Title: DEP1 – Transcriptional regulatory protein DEP1 in Saccharomyces cerevisiae [P31385]

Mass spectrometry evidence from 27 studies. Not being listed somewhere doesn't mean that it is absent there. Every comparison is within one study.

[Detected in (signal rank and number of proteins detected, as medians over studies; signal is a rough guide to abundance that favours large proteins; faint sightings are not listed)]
- cultured cells — no. 2200 of 3900 (20 studies, middle half 1900 to 2600)

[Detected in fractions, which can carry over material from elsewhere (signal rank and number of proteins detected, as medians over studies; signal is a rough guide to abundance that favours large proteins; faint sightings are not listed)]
- cultured cells, nucleus — no. 1000 of 3400 (1 study)
- cultured cells, chromatin — no. 1200 of 4600 (1 study)

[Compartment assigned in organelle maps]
- nucleus — yeast cells

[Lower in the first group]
- chromatin fraction of alpha-factor G1-arrested Saccharomyces cerevisiae cells; Zeocin vs untreated, in wild-type cells: 1.5x (n=3)

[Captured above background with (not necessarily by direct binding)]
- GFP-Trap pull-downs from baker's yeast cells; Pwp2-GFP pull-down vs GFP alone, both with empty vector: quantified only in Pwp2 ev (n=4)

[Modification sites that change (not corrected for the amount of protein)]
- S114 phosphorylation (P31385): Saccharomyces cerevisiae BY4741 cells; starvation vs exponential growth: 6.9x higher (n=2)
- S120 phosphorylation (P31385): Saccharomyces cerevisiae cells grown in SD medium; 8 days of starvation vs exponential growth, both untreated: quantified only in day 8 untreated (n=3)
- S120 phosphorylation (P31385): Saccharomyces cerevisiae BY4741 cells; starvation vs exponential growth: 2.9x higher (n=2)
- T82 phosphorylation (P31385): Saccharomyces cerevisiae wild-type cells grown in synthetic dextrose complete medium; nitrogen starvation vs exponential growth, wild type: 1.8x lower (n=6)